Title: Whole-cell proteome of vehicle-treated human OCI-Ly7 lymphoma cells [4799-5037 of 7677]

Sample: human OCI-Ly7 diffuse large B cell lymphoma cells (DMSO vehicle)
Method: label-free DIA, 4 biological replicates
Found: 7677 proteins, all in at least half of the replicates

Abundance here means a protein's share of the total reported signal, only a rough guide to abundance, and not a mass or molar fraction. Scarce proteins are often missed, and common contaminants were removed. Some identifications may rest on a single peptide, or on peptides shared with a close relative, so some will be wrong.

rank	gene_name	protein_name	abundance (ppm)	found_in
4799	PPFIBP2	Liprin-beta-2	8.1	4/4
4800	KANSL2	KAT8 regulatory NSL complex subunit 2	8.1	4/4
4801	CTNNAL1	Alpha-catulin	8.1	4/4
4802	NACA4P	Putative nascent polypeptide-associated complex subunit alpha-like protein	8.1	4/4
4803	MCRS1	Microspherule protein 1	8.1	4/4
4804	RANBP10	Ran-binding protein 10	8.1	4/4
4805	RBPJ	Recombining binding protein suppressor of hairless	8.1	4/4
4806	SLC19A1	Reduced folate transporter	8.1	4/4
4807	KAT5	Histone acetyltransferase KAT5	8.1	4/4
4808	NUDT16L1	Tudor-interacting repair regulator protein	8	4/4
4809	ERCC2	General transcription and DNA repair factor IIH helicase subunit XPD	8	4/4
4810	B4GALT1	Beta-1,4-galactosyltransferase 1	8	4/4
4811	RBBP9	Serine hydrolase RBBP9	8	4/4
4812	GEN1	Flap endonuclease GEN homolog 1	8	4/4
4813	CCNL1	Cyclin-L1	8	4/4
4814	INPP5K	Inositol polyphosphate 5-phosphatase K	8	4/4
4815	TOMM7	Mitochondrial import receptor subunit TOM7 homolog	8	4/4
4816	TBC1D10C	Carabin	8	4/4
4817	SOS1	Son of sevenless homolog 1	8	4/4
4818	SLC25A17	Peroxisomal membrane protein PMP34	8	4/4
4819	TAF8	Transcription initiation factor TFIID subunit 8	8	4/4
4820	YOD1	Ubiquitin thioesterase OTU1	8	4/4
4821	ANAPC5	Anaphase-promoting complex subunit 5	8	4/4
4822	BEND3	BEN domain-containing protein 3	8	4/4
4823	PIK3CG	Phosphatidylinositol 4,5-bisphosphate 3-kinase catalytic subunit gamma isoform	8	4/4
4824	NCOA3	Nuclear receptor coactivator 3	7.9	4/4
4825	KDM4B	Lysine-specific demethylase 4B	7.9	4/4
4826	MBOAT7	Membrane-bound acylglycerophosphatidylinositol O-acyltransferase MBOAT7	7.9	4/4
4827	TRIM5	Tripartite motif-containing protein 5	7.9	4/4
4828	FBXO7	F-box only protein 7	7.9	4/4
4829	CHTF8	Chromosome transmission fidelity protein 8 homolog	7.9	4/4
4830	AGTRAP	Type-1 angiotensin II receptor-associated protein	7.9	4/4
4831	C11orf68	UPF0696 protein C11orf68	7.9	4/4
4832	ESCO2	N-acetyltransferase ESCO2	7.9	4/4
4833	GOLGA4	Golgin subfamily A member 4	7.9	4/4
4834	MAP1A	Microtubule-associated protein 1A	7.9	4/4
4835	PEX1	Peroxisomal ATPase PEX1	7.9	4/4
4836	CWC25	Pre-mRNA-splicing factor CWC25 homolog	7.9	4/4
4837	BICD1	Protein bicaudal D homolog 1	7.9	4/4
4838	TBC1D10A	TBC1 domain family member 10A	7.9	4/4
4839	CNOT6L/CNOT6	CCR4-NOT transcription complex subunit 6-like	7.9	4/4
4840	TNFSF8	Tumor necrosis factor ligand superfamily member 8	7.9	4/4
4841	ICAM1	Intercellular adhesion molecule 1	7.9	4/4
4842	THTPA	Thiamine-triphosphatase	7.9	4/4
4843	ZNF592	Zinc finger protein 592	7.9	4/4
4844	HPS4	BLOC-3 complex member HPS4	7.9	4/4
4845	CHM/CHML	Rab proteins geranylgeranyltransferase component A 1	7.9	4/4
4846	NAF1	H/ACA ribonucleoprotein complex non-core subunit NAF1	7.9	4/4
4847	CDK5RAP2	CDK5 regulatory subunit-associated protein 2	7.9	4/4
4848	CRTAP	Cartilage-associated protein	7.9	4/4
4849	FGFR1OP2	FGFR1 oncogene partner 2	7.8	4/4
4850	ACOX1	Peroxisomal acyl-coenzyme A oxidase 1	7.8	4/4
4851	TSPYL1	Testis-specific Y-encoded-like protein 1	7.8	4/4
4852	TMEM68	DGAT1/2-independent enzyme synthesizing storage lipids	7.8	4/4
4853	CBX8	Chromobox protein homolog 8	7.8	4/4
4854	WARS2	Tryptophan--tRNA ligase, mitochondrial	7.8	4/4
4855	PIGK	GPI-anchor transamidase	7.8	4/4
4856	TRPT1	tRNA 2'-phosphotransferase 1	7.8	4/4
4857	TMEM263	Transmembrane protein 263	7.8	4/4
4858	LRRC42	Leucine-rich repeat-containing protein 42	7.8	4/4
4859	BSDC1	BSD domain-containing protein 1	7.8	4/4
4860	DDX3X	ATP-dependent RNA helicase DDX3X	7.8	4/4
4861	PRELID3B	PRELI domain containing protein 3B	7.8	4/4
4862	C3	Complement C3	7.8	4/4
4863	CCNH	Cyclin-H	7.8	4/4
4864	ZNF609	Zinc finger protein 609	7.8	4/4
4865	MAD2L2	Mitotic spindle assembly checkpoint protein MAD2B	7.8	4/4
4866	UNC93B1	Protein unc-93 homolog B1	7.8	4/4
4867	NEK7	Serine/threonine-protein kinase Nek7	7.8	4/4
4868	PIGS	GPI-anchor transamidase component PIGS	7.7	4/4
4869	LSM5	U6 snRNA-associated Sm-like protein LSm5	7.7	4/4
4870	NSD1	Histone-lysine N-methyltransferase, H3 lysine-36 specific	7.7	4/4
4871	ISCA2	Iron-sulfur cluster assembly 2 homolog, mitochondrial	7.7	4/4
4872	TXNDC11	Thioredoxin domain-containing protein 11	7.7	4/4
4873	UCK1	Uridine-cytidine kinase 1	7.7	4/4
4874	DMD	Dystrophin	7.7	4/4
4875	PIP4K2C	Phosphatidylinositol 5-phosphate 4-kinase type-2 gamma	7.7	4/4
4876	AMMECR1	Nuclear protein AMMECR1	7.7	4/4
4877	PLOD3	Multifunctional procollagen lysine hydroxylase and glycosyltransferase LH3	7.7	4/4
4878	GDE1	Glycerophosphodiester phosphodiesterase 1	7.7	4/4
4879	PSMC3IP	Homologous-pairing protein 2 homolog	7.7	4/4
4880	NAT1	Arylamine N-acetyltransferase 1	7.7	4/4
4881	TUBAL3	Tubulin alpha chain-like 3	7.7	4/4
4882	ITGA4	Integrin alpha-4	7.6	4/4
4883	AHCYL2	Adenosylhomocysteinase 3	7.6	4/4
4884	INTS14	Integrator complex subunit 14	7.6	4/4
4885	MPV17L2	Mpv17-like protein 2	7.6	4/4
4886	PLBD2	Putative phospholipase B-like 2	7.6	4/4
4887	VPS39	Vam6/Vps39-like protein	7.6	4/4
4888	TXNL4A	Thioredoxin-like protein 4A	7.6	4/4
4889	PTPN7	Tyrosine-protein phosphatase non-receptor type 7	7.6	4/4
4890	DMAC2L	ATP synthase subunit s, mitochondrial	7.6	4/4
4891	SPRYD7	SPRY domain-containing protein 7	7.6	4/4
4892	LCLAT1	Lysocardiolipin acyltransferase 1	7.6	4/4
4893	CRELD2	Protein disulfide isomerase CRELD2	7.6	4/4
4894	FZR1	Fizzy-related protein homolog	7.6	4/4
4895	NDUFB1	NADH dehydrogenase [ubiquinone] 1 beta subcomplex subunit 1	7.6	4/4
4896	ALCAM	CD166 antigen	7.6	4/4
4897	PM20D2	Xaa-Arg dipeptidase	7.6	4/4
4898	ITPR1	Inositol 1,4,5-trisphosphate-gated calcium channel ITPR1	7.6	4/4
4899	DCAF16	DDB1- and CUL4-associated factor 16	7.6	4/4
4900	RIPK1	Receptor-interacting serine/threonine-protein kinase 1	7.5	4/4
4901	RENBP	N-acylglucosamine 2-epimerase	7.5	4/4
4902	TM7SF2	Delta(14)-sterol reductase TM7SF2	7.5	4/4
4903	NAT14	Probable N-acetyltransferase 14	7.5	4/4
4904	BIRC5	Baculoviral IAP repeat-containing protein 5	7.5	4/4
4905	TEC	Tyrosine-protein kinase Tec	7.5	4/4
4906	TRAF1	TNF receptor-associated factor 1	7.5	4/4
4907	CDCA3	Cell division cycle-associated protein 3	7.5	4/4
4908	PDRG1	p53 and DNA damage-regulated protein 1	7.5	4/4
4909	GBP1/GBP2	Guanylate-binding protein 1	7.5	4/4
4910	ZBTB33	Transcriptional regulator Kaiso	7.5	4/4
4911	SNAPC5	snRNA-activating protein complex subunit 5	7.5	4/4
4912	RNF167	E3 ubiquitin-protein ligase RNF167	7.5	4/4
4913	SGTB	Small glutamine-rich tetratricopeptide repeat-containing protein beta	7.5	4/4
4914	TUSC2	Tumor suppressor candidate 2	7.5	4/4
4915	ACADSB	Short/branched chain specific acyl-CoA dehydrogenase, mitochondrial	7.5	4/4
4916	KYAT1	Kynurenine--oxoglutarate transaminase 1	7.5	4/4
4917	TRAPPC12	Trafficking protein particle complex subunit 12	7.5	4/4
4918	CDKN3	Cyclin-dependent kinase inhibitor 3	7.5	4/4
4919	TAMM41	Phosphatidate cytidylyltransferase, mitochondrial	7.5	4/4
4920	DGUOK	Deoxyguanosine kinase, mitochondrial	7.5	4/4
4921	GLE1	mRNA export factor GLE1	7.5	4/4
4922	ZFC3H1	Zinc finger C3H1 domain-containing protein	7.5	4/4
4923	GK	Glycerol kinase	7.4	4/4
4924	COA6	Cytochrome c oxidase assembly factor 6 homolog	7.4	4/4
4925	PIP4K2B	Phosphatidylinositol 5-phosphate 4-kinase type-2 beta	7.4	4/4
4926	WDR7	WD repeat-containing protein 7	7.4	4/4
4927	ACP2	Lysosomal acid phosphatase	7.4	4/4
4928	PTCD1	Pentatricopeptide repeat-containing protein 1, mitochondrial	7.4	4/4
4929	RNF138	E3 ubiquitin-protein ligase RNF138	7.4	4/4
4930	ECSIT	Evolutionarily conserved signaling intermediate in Toll pathway, mitochondrial	7.4	4/4
4931	STK17B	Serine/threonine-protein kinase 17B	7.4	4/4
4932	PRUNE1	Exopolyphosphatase PRUNE1	7.4	4/4
4933	CETN3	Centrin-3	7.4	4/4
4934	BCL2L12	Bcl-2-like protein 12	7.4	4/4
4935	THADA	tRNA (32-2'-O)-methyltransferase regulator THADA	7.4	4/4
4936	HLCS	Biotin--protein ligase	7.4	4/4
4937	TM9SF1	Transmembrane 9 superfamily member 1	7.4	4/4
4938	UPRT	Uracil phosphoribosyltransferase homolog	7.4	4/4
4939	CCDC106	Coiled-coil domain-containing protein 106	7.4	4/4
4940	ARHGAP27	Rho GTPase-activating protein 27	7.3	4/4
4941	EXOG	Nuclease EXOG, mitochondrial	7.3	4/4
4942	PHC2	Polyhomeotic-like protein 2	7.3	4/4
4943	NSUN6	tRNA (cytosine(72)-C(5))-methyltransferase NSUN6	7.3	4/4
4944	PMS1	PMS1 protein homolog 1	7.3	4/4
4945	NDUFB8	NADH dehydrogenase [ubiquinone] 1 beta subcomplex subunit 8, mitochondrial	7.3	4/4
4946	MIOS	GATOR2 complex protein MIOS	7.3	4/4
4947	TMEM87B	Transmembrane protein 87B	7.3	4/4
4948	MAP3K20	Mitogen-activated protein kinase kinase kinase 20	7.3	4/4
4949	RPUSD3	Mitochondrial mRNA pseudouridine synthase RPUSD3	7.3	4/4
4950	ACTR1B	Beta-centractin	7.3	4/4
4951	REEP4	Receptor expression-enhancing protein 4	7.3	4/4
4952	PIP4P1	Type 1 phosphatidylinositol 4,5-bisphosphate 4-phosphatase	7.3	4/4
4953	TAOK1	Serine/threonine-protein kinase TAO1	7.3	4/4
4954	SUV39H1	Histone-lysine N-methyltransferase SUV39H1	7.3	4/4
4955	PAG1	Phosphoprotein associated with glycosphingolipid-enriched microdomains 1	7.3	4/4
4956	TRIM32	E3 ubiquitin-protein ligase TRIM32	7.3	4/4
4957	PRR11	Proline-rich protein 11	7.3	4/4
4958	RABGAP1L	Rab GTPase-activating protein 1-like, isoform 10	7.3	4/4
4959	AICDA	Single-stranded DNA cytosine deaminase	7.3	4/4
4960	EEF1AKMT2	EEF1A lysine methyltransferase 2	7.3	4/4
4961	MOB4	MOB-like protein phocein	7.3	4/4
4962	CHD7	Chromodomain-helicase-DNA-binding protein 7	7.3	4/4
4963	SLC9A7	Sodium/hydrogen exchanger 7	7.3	4/4
4964	IL2RG	Cytokine receptor common subunit gamma	7.3	4/4
4965	HIRA	Protein HIRA	7.2	4/4
4966	SEC22A	Vesicle-trafficking protein SEC22a	7.2	4/4
4967	IL7R	Interleukin-7 receptor subunit alpha	7.2	4/4
4968	FANCG	Fanconi anemia group G protein	7.2	4/4
4969	ESCO1	N-acetyltransferase ESCO1	7.2	4/4
4970	TMEM259	Membralin	7.2	4/4
4971	PEX5	Peroxisomal targeting signal 1 receptor	7.2	4/4
4972	PLSCR1	Phospholipid scramblase 1	7.2	4/4
4973	PHRF1	PHD and RING finger domain-containing protein 1	7.2	4/4
4974	CNOT4	CCR4-NOT transcription complex subunit 4	7.2	4/4
4975	PUDP	Pseudouridine-5'-phosphatase	7.2	4/4
4976	SLC7A6	Y+L amino acid transporter 2	7.2	4/4
4977	PNPLA2	Patatin-like phospholipase domain-containing protein 2	7.2	4/4
4978	GUSB	Beta-glucuronidase	7.2	4/4
4979	HAUS5	HAUS augmin-like complex subunit 5	7.2	4/4
4980	ARFIP2	Arfaptin-2	7.2	4/4
4981	PPP2R3B/PPP2R3A	Serine/threonine-protein phosphatase 2A regulatory subunit B'' subunit beta	7.2	4/4
4982	CERS4	Ceramide synthase 4	7.2	4/4
4983	ACOT9	Acyl-coenzyme A thioesterase 9, mitochondrial	7.2	4/4
4984	PAPSS2	Bifunctional 3'-phosphoadenosine 5'-phosphosulfate synthase 2	7.2	2/4
4985	TBPL1	TATA box-binding protein-like 1	7.2	4/4
4986	DNAJC21	DnaJ homolog subfamily C member 21	7.2	4/4
4987	N4BP1	NEDD4-binding protein 1	7.1	4/4
4988	ZKSCAN8	Zinc finger protein with KRAB and SCAN domains 8	7.1	4/4
4989	GNPDA2	Glucosamine-6-phosphate deaminase 2	7.1	4/4
4990	AMFR	E3 ubiquitin-protein ligase AMFR	7.1	4/4
4991	SPTY2D1	Protein SPT2 homolog	7.1	4/4
4992	WDR45B	WD repeat domain phosphoinositide-interacting protein 3	7.1	4/4
4993	RNF169	E3 ubiquitin-protein ligase RNF169	7.1	4/4
4994	SMTN	Smoothelin	7.1	4/4
4995	TASOR2	Protein TASOR 2	7.1	4/4
4996	ZNRD2	Protein ZNRD2	7.1	4/4
4997	USP37	Ubiquitin carboxyl-terminal hydrolase 37	7.1	4/4
4998	SLC43A1	Large neutral amino acids transporter small subunit 3	7.1	4/4
4999	SMG8	Nonsense-mediated mRNA decay factor SMG8	7.1	4/4
5000	HMGN3	High mobility group nucleosome-binding domain-containing protein 3	7.1	4/4
5001	TMEM177	Transmembrane protein 177	7	4/4
5002	GSKIP	GSK3B-interacting protein	7	4/4
5003	MICU2	Calcium uptake protein 2, mitochondrial	7	4/4
5004	UBR2	E3 ubiquitin-protein ligase UBR2	7	4/4
5005	BAK1	Bcl-2 homologous antagonist/killer	7	4/4
5006	MTNAP1	Mitochondrial nucleoid-associated protein 1	7	4/4
5007	ILRUN	Protein ILRUN	7	4/4
5008	FASTKD3	FAST kinase domain-containing protein 3, mitochondrial	7	4/4
5009	ORMDL1/ORMDL3	ORM1-like protein 1	7	4/4
5010	SHKBP1	SH3KBP1-binding protein 1	7	4/4
5011	C1orf122	Uncharacterized protein C1orf122	7	4/4
5012	UBE2D1/UBE2D4	Ubiquitin-conjugating enzyme E2 D1	7	4/4
5013	FEM1B	Protein fem-1 homolog B	7	4/4
5014	RAD17	Cell cycle checkpoint protein RAD17	7	4/4
5015	PGS1	CDP-diacylglycerol--glycerol-3-phosphate 3-phosphatidyltransferase, mitochondrial	7	4/4
5016	MGAT3	Beta-1,4-mannosyl-glycoprotein 4-beta-N-acetylglucosaminyltransferase	7	4/4
5017	ADA2	Adenosine deaminase 2	7	4/4
5018	VTI1B	Vesicle transport through interaction with t-SNAREs homolog 1B	7	4/4
5019	MIER1	Mesoderm induction early response protein 1	7	4/4
5020	POLR2M	DNA-directed RNA polymerase II subunit GRINL1A	6.9	4/4
5021	TAF12	Transcription initiation factor TFIID subunit 12	6.9	4/4
5022	NOL12	Nucleolar protein 12	6.9	4/4
5023	ABHD17B/ABHD17A	Alpha/beta hydrolase domain-containing protein 17B	6.9	4/4
5024	ADAM17	Disintegrin and metalloproteinase domain-containing protein 17	6.9	4/4
5025	JAK3	Tyrosine-protein kinase JAK3	6.9	4/4
5026	NTHL1	Endonuclease III-like protein 1	6.9	4/4
5027	RHOH	Rho-related GTP-binding protein RhoH	6.9	4/4
5028	USP30	Ubiquitin carboxyl-terminal hydrolase 30	6.9	4/4
5029	BCKDK	Branched-chain alpha-ketoacid dehydrogenase kinase	6.9	4/4
5030	NEDD1	Protein NEDD1	6.9	4/4
5031	TMEM87A	Transmembrane protein 87A	6.9	4/4
5032	MRGBP	MRG/MORF4L-binding protein	6.9	4/4
5033	RFXAP	Regulatory factor X-associated protein	6.9	4/4
5034	AMD1	S-adenosylmethionine decarboxylase proenzyme	6.9	4/4
5035	GPR89A/GPR89B	Golgi pH regulator A	6.9	4/4
5036	BRD9	Bromodomain-containing protein 9	6.9	4/4
5037	TBC1D23	TBC1 domain family member 23	6.9	4/4